# cap-2 – F-actin-capping protein subunit beta, Caenorhabditis elegans

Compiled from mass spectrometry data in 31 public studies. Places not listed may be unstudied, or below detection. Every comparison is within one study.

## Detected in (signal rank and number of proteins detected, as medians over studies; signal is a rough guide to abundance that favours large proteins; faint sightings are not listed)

• gravid adult  rank 620 of 3400 (1 study)
• young adult  rank 1000 of 5200 (2 studies, 570 to 1500)
• whole body  rank 1200 of 5100 (9 studies, middle half 990 to 1300)
• whole animal  rank 1200 of 4700 (4 studies, 820 to 2100)
• embryo  rank 800 of 1900 (1 study)
• dauer larva  rank 1100 of 3100 (1 study)
• whole organism  rank 1300 of 4100 (6 studies, 980 to 3400)
• L4 larva  rank 1200 of 3800 (2 studies, 1000 to 1400)
• larva  rank 1400 of 3300 (1 study)
• whole worm  rank 960 of 1400 (1 study)
• intestine  rank 1200 of 2100 (1 study)
• gonad  rank 1400 of 2500 (1 study)
• adult worm  rank 1300 of 2100 (1 study)

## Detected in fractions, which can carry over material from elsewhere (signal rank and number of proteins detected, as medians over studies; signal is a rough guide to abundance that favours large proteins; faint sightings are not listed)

• whole-animal lysate, soluble fraction  rank 980 of 4000 (1 study)

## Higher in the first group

• adult day 10 vs adult day 1 — single whole adult Caenorhabditis elegans worms — 1.5x (n=10)
• 200 µg/mL silica nanoparticles vs water mock control — whole 4-day-old adult Caenorhabditis elegans EG1285 unc-47p::GFP GABAergic reporter worms — 1.5x (n=6)

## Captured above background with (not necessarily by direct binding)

• MSTR-1::TurboID pull-down vs wild-type N2 (no TurboID) — streptavidin pull-downs from L4-stage Caenorhabditis elegans worms grown on OP50 with biotin at 25 C — quantified only in MSTR-1 TurboID (n=3)
• TurboID::PRG-1 pull-down vs TurboID::PIE-1 3'UTR control — TurboID proximity-labelling pull-downs from adult Caenorhabditis elegans — 2.5x (n=3)